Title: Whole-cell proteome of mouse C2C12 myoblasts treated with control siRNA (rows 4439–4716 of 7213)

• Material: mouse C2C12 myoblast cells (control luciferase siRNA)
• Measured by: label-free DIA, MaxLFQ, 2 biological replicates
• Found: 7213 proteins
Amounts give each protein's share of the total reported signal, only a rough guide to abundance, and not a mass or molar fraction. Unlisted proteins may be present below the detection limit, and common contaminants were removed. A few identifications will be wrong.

• Rftn1 [Q6A0D4] | 22 ppm
• Cd81 [P35762] | 22 ppm
• Cnot11 [Q9CWN7] | 22 ppm
• Camlg [P49070] | 22 ppm
• St6galnac4 [Q9R2B6] | 22 ppm
• Myo1b [P46735] | 22 ppm
• Nav1 [Q8CH77] | 22 ppm
• Clptm1l [Q8BXA5] | 22 ppm
• Tox4 [Q8BU11] | 22 ppm
• 2700097O09Rik [Q6PGK3] | 22 ppm
• Setd1a [E9PYH6] | 22 ppm
• Nubpl [Q9CWD8] | 22 ppm
• Exosc2 [Q8VBV3] | 22 ppm
• Pdk4 [O70571] | 22 ppm
• Rab32 [Q9CZE3] | 22 ppm
• Kif20b [Q80WE4] | 22 ppm
• Atn1 [O35126] | 22 ppm
• Hgh1 [Q8C3I8] | 22 ppm
• Mrm3 [Q5ND52] | 22 ppm
• Tfdp1 [Q08639] | 22 ppm
• Spg7 [Q3ULF4] | 22 ppm
• Pam [P97467] | 22 ppm
• Sh3bp1 [P55194] | 22 ppm
• Znf281 [Q99LI5] | 22 ppm
• Arpc5 [Q9CPW4] | 22 ppm
• Ccna2 [P51943] | 22 ppm
• Psmf1 [Q8BHL8] | 22 ppm
• Ormdl3 [Q9CPZ6] | 22 ppm
• Agpat5 [Q9D1E8] | 22 ppm
• Rpap1 [Q80TE0] | 22 ppm
• Ctu2 [Q3U308] | 22 ppm
• Ralgapa1 [Q6GYP7] | 22 ppm
• Creld2 [Q9CYA0] | 22 ppm
• B2m [P01887] | 22 ppm
• Seh1l [Q8R2U0] | 22 ppm
• Ncaph2 [Q8BSP2] | 22 ppm
• Stx3 [Q64704] | 22 ppm
• Rabgap1l [A6H6A9] | 22 ppm
• Rida [P52760] | 22 ppm
• Mxra8 [Q9DBV4] | 22 ppm
• Gmpr [Q9DCZ1] | 22 ppm
• Fmo1 [P50285] | 22 ppm
• Eya4 [Q9Z191] | 22 ppm
• Rap2a [Q80ZJ1] | 22 ppm
• Fosl2 [P47930] | 22 ppm
• Mcur1 [Q9CXD6] | 22 ppm
• Tmem209 [Q8BRG8] | 22 ppm
• Serpinf1 [P97298] | 22 ppm
• Tmem131 [O70472] | 22 ppm
• Ncs1 [Q8BNY6] | 22 ppm
• Fn3krp [Q8K274] | 22 ppm
• Haus3 [Q8QZX2] | 22 ppm
• Zftraf1 [P0DW87] | 22 ppm
• Zfx [P17012] | 22 ppm
• Slc23a2 [Q9EPR4] | 22 ppm
• Zfp955a [Q80XR7] | 22 ppm, seen in 1 of 2
• Znf512 [Q69Z99] | 22 ppm
• Smyd5 [Q3TYX3] | 22 ppm
• Qtrt2 [B8ZXI1] | 22 ppm
• Arl4c [P61208] | 22 ppm
• Mtnd1 [P03888] | 22 ppm
• Cdv3 [Q4VAA2] | 22 ppm
• Wars2 [Q9CYK1] | 22 ppm
• Arhgap18 [Q8K0Q5] | 22 ppm
• Pcmtd1 [P59913] | 22 ppm
• Tor1a [Q9ER39] | 22 ppm
• Foxk2 [Q3UCQ1] | 22 ppm
• Dipk2a [Q3USZ8] | 22 ppm
• Dbr1 [Q923B1] | 22 ppm
• Acap3 [A2ADA6] | 22 ppm
• Foxk1 [P42128] | 22 ppm
• Qsox2 [Q3TMX7] | 22 ppm
• Wdr13 [Q91V09] | 22 ppm
• Ehmt2 [Q9Z148] | 22 ppm
• S100a13 [P97352] | 22 ppm
• Timp1 [P12032] | 22 ppm
• Ccdc127 [Q3TC33] | 22 ppm
• Synj1 [Q8CHC4] | 22 ppm
• Cd14 [P10810] | 21 ppm
• Nsmce2 [Q91VT1] | 21 ppm
• Acyp1 [P56376] | 21 ppm
• Pank2 [Q7M753] | 21 ppm
• Rtn4ip1 [Q924D0] | 21 ppm
• Fut11 [Q8BHC9] | 21 ppm
• Tmem160 [Q9D938] | 21 ppm
• Zyg11b [Q3UFS0] | 21 ppm
• Ndc80 [Q9D0F1] | 21 ppm
• Rab13 [Q9DD03] | 21 ppm
• Kat5 [Q8CHK4] | 21 ppm
• Cnp [P16330] | 21 ppm
• Dhx35 [A2ACQ1] | 21 ppm
• Stau2 [Q8CJ67] | 21 ppm
• B4galnt1 [Q09200] | 21 ppm
• Fam120c [Q8C3F2] | 21 ppm
• Prcc [Q9EQC8] | 21 ppm
• Bcas3 [Q8CCN5] | 21 ppm
• Med13 [Q5SWW4] | 21 ppm
• Rb1cc1 [Q9ESK9] | 21 ppm
• Wdr47 [Q8CGF6] | 21 ppm
• Glrx2 [Q923X4] | 21 ppm
• Rdh10 [Q8VCH7] | 21 ppm
• Serpinb6b [O08804] | 21 ppm
• Zfyve1 [Q810J8] | 21 ppm
• Rsf1 [E9PWW9] | 21 ppm
• Limd2 [Q8BGB5] | 21 ppm
• Tdrd7 [Q8K1H1] | 21 ppm
• Isca1 [Q9D924] | 21 ppm
• Wac [Q924H7] | 21 ppm
• Prkd3 [Q8K1Y2] | 21 ppm
• Blnk [Q9QUN3] | 21 ppm
• Senp3 [Q9EP97] | 21 ppm
• Prkcd [P28867] | 21 ppm
• Lias [Q99M04] | 21 ppm
• Pals1 [Q9JLB2] | 21 ppm
• Ift74 [Q8BKE9] | 21 ppm
• Syn1 [O88935] | 21 ppm
• Uros [P51163] | 21 ppm
• Ovca2 [Q9D7E3] | 21 ppm
• Arhgef18 [Q6P9R4] | 21 ppm
• Fyttd1 [Q91Z49] | 21 ppm
• Ints4 [Q8CIM8] | 21 ppm
• Nop9 [Q8BMC4] | 21 ppm
• Tmem9b [Q9JJR8] | 21 ppm
• Adcy7 [P51829] | 21 ppm
• Usp40 [Q8BWR4] | 21 ppm
• Bccip [Q9CWI3] | 21 ppm
• Bcr [Q6PAJ1] | 21 ppm
• Ppp2r3a [B2RXC8] | 21 ppm
• Mrtfb [P59759] | 21 ppm
• UPF0598 protein C8orf82 homolog (Q8VE95) | 21 ppm
• Mvk [Q9R008] | 21 ppm
• Mid1 [O70583] | 21 ppm
• Prcp [Q7TMR0] | 21 ppm
• Dgke [Q9R1C6] | 21 ppm
• Glce [Q9EPS3] | 21 ppm
• Ugt1a6 [Q64435] | 21 ppm
• Atg2b [Q80XK6] | 21 ppm
• Topbp1 [Q6ZQF0] | 21 ppm
• Yap1 [P46938] | 21 ppm
• Pts [Q9R1Z7] | 21 ppm
• Tigar [Q8BZA9] | 21 ppm
• Arl6ip6 [Q8BH07] | 21 ppm
• Rcn3 [Q8BH97] | 21 ppm
• Virma [A2AIV2] | 21 ppm
• Fdx2 [Q9CPW2] | 21 ppm
• Pdp1 [Q3UV70] | 21 ppm
• C1qtnf3 [Q9ES30] | 21 ppm
• Prpf39 [Q8K2Z2] | 21 ppm
• Rwdd4 [Q9CPR1] | 21 ppm
• Vps37a [Q8CHS8] | 21 ppm
• Agpat1 [O35083] | 21 ppm
• Pfdn2 [O70591] | 21 ppm
• Gigyf1 [Q99MR1] | 21 ppm
• Akr1c13 [Q8VC28] | 21 ppm
• Akap1 [O08715] | 21 ppm
• Nxt1 [Q9QZV9] | 21 ppm
• Rpl22l1 [Q9D7S7] | 21 ppm
• Fam117b [Q3U3E2] | 21 ppm
• Ikbkg [O88522] | 21 ppm
• Samtor [Q8BXK4] | 21 ppm
• Kdm5c [P41230] | 21 ppm
• Gxylt1 [Q3UHH8] | 21 ppm
• Tead1 [P30051] | 21 ppm
• Kcmf1 [Q80UY2] | 21 ppm
• Smarcal1 [Q8BJL0] | 21 ppm
• Rab2b [P59279] | 21 ppm
• Timeless [Q9R1X4] | 21 ppm
• Spryd7 [Q3TFQ1] | 21 ppm
• Rab24 [P35290] | 21 ppm
• Stambpl1 [Q76N33] | 21 ppm
• Sirt6 [P59941] | 21 ppm
• Ifi202 [Q9R002] | 21 ppm
• Appl2 [Q8K3G9] | 21 ppm
• Zmym2 [Q9CU65] | 21 ppm
• Rce1 [P57791] | 21 ppm
• Rmdn2 [Q8BSE0] | 21 ppm
• Tinagl1 [Q99JR5] | 21 ppm
• Cep97 [Q9CZ62] | 21 ppm
• Tbc1d13 [Q8R3D1] | 21 ppm
• Tbpl1 [P62340] | 21 ppm
• Gtf2e2 [Q9D902] | 21 ppm
• Rnf114 [Q9ET26] | 21 ppm
• Pak4 [Q8BTW9] | 20 ppm
• Vps8 [Q0P5W1] | 20 ppm
• Prxl2a [Q9CYH2] | 20 ppm
• Xxylt1 [Q3U4G3] | 20 ppm
• Tmem126b [Q9D1R1] | 20 ppm
• Ldb1 [P70662] | 20 ppm
• Pan2 [Q8BGF7] | 20 ppm
• Phf23 [Q8BSN5] | 20 ppm
• Zranb2 [Q9R020] | 20 ppm
• Chpf2 [Q3UU43] | 20 ppm
• Mrpl27 [Q99N92] | 20 ppm
• Abcc4 [E9Q236] | 20 ppm
• Gle1 [Q8R322] | 20 ppm
• Stk17b [Q8BG48] | 20 ppm
• Styxl2 [Q148W8] | 20 ppm
• Flad1 [Q8R123] | 20 ppm
• Scarf2 [P59222] | 20 ppm
• Magi1 [Q6RHR9] | 20 ppm
• Wdr7 [Q920I9] | 20 ppm
• Acot1 [O55137] | 20 ppm
• Gpsm2 [Q8VDU0] | 20 ppm
• Jak2 [Q62120] | 20 ppm
• Galns [Q571E4] | 20 ppm
• Tsc2 [Q61037] | 20 ppm
• Avl9 [Q80U56] | 20 ppm
• Rabl6 [Q5U3K5] | 20 ppm
• Meis3 [P97368] | 20 ppm
• Ccnt1 [Q9QWV9] | 20 ppm
• Cpq [Q9WVJ3] | 20 ppm
• Srpk2 [O54781] | 20 ppm
• Get1 [Q8K0D7] | 20 ppm
• Dip2c [B2RQ71] | 20 ppm
• Wipi1 [Q8R3E3] | 20 ppm
• Rbms1 [Q91W59] | 20 ppm
• Mlycd [Q99J39] | 20 ppm
• Mapk11 [Q9WUI1] | 20 ppm
• Nkiras2 [Q9CR56] | 20 ppm
• Hint3 [Q9CPS6] | 20 ppm
• Nrbf2 [Q8VCQ3] | 20 ppm
• Foxp1 [P58462] | 20 ppm
• Pomgnt2 [Q8BW41] | 20 ppm
• Kdm5a [Q3UXZ9] | 20 ppm
• Smcr8 [Q3UMB5] | 20 ppm
• A430005L14Rik [E9PUH0] | 20 ppm
• Dusp11 [Q6NXK5] | 20 ppm
• Dmac2l [Q9CRA7] | 20 ppm
• Tbc1d9b [Q5SVR0] | 20 ppm
• Tgfbr1 [Q64729] | 20 ppm
• Fam3a [Q9D8T0] | 20 ppm
• Emg1 [O35130] | 20 ppm
• Atad2 [Q8CDM1] | 20 ppm
• Ift22 [Q9DAI2] | 20 ppm
• Pcbp3 [P57722] | 20 ppm
• Eif4e3 [Q9DBB5] | 20 ppm
• Mapk8 [Q91Y86] | 20 ppm
• Coro7 [Q9D2V7] | 20 ppm
• Islr [Q6GU68] | 20 ppm
• Rnf2 [Q9CQJ4] | 20 ppm
• Aftph [Q80WT5] | 20 ppm
• Atf7ip [Q7TT18] | 20 ppm
• F3 [P20352] | 20 ppm
• P3h4 [Q8K2B0] | 20 ppm
• Ddx28 [Q9CWT6] | 20 ppm
• Enah [Q03173] | 20 ppm
• Uxt [Q9WTZ0] | 20 ppm
• Cblb [Q3TTA7] | 20 ppm
• Agpat2 [Q8K3K7] | 20 ppm
• Pias4 [Q9JM05] | 20 ppm
• Hdac3 [O88895] | 20 ppm
• Med14 [A2ABV5] | 20 ppm
• Add3 [Q9QYB5] | 20 ppm
• Ctdspl2 [Q8BG15] | 20 ppm
• Ldb3 [Q9JKS4] | 20 ppm
• Serpinb9g [Q8VHQ1] | 20 ppm
• Gnpat [P98192] | 20 ppm
• Crtc3 [Q91X84] | 20 ppm, seen in 1 of 2
• Ntpcr [Q9CQA9] | 20 ppm
• Marcksl1 [P28667] | 20 ppm
• Aasdhppt [Q9CQF6] | 20 ppm
• Dtna [Q9D2N4] | 20 ppm
• Galc [P54818] | 20 ppm
• Rsrc2 [A2RTL5] | 20 ppm
• Arhgef5 [E9Q7D5] | 20 ppm
• Ogfod3 [Q9D136] | 20 ppm
• Cmss1 [Q9CZT6] | 20 ppm
• Cbl [P22682] | 20 ppm
• Ttl [P38585] | 20 ppm
• Tuba3a [P05214] | 20 ppm
• Rrp15 [Q9CYX7] | 20 ppm
• Cyld [Q80TQ2] | 20 ppm
• Mtrr [Q8C1A3] | 20 ppm
• Rtf2 [Q99K95] | 20 ppm
• Melk [Q61846] | 20 ppm
• Wdr89 [Q9D0R9] | 20 ppm
• Brd3 [Q8K2F0] | 20 ppm
• Myd88 [P22366] | 20 ppm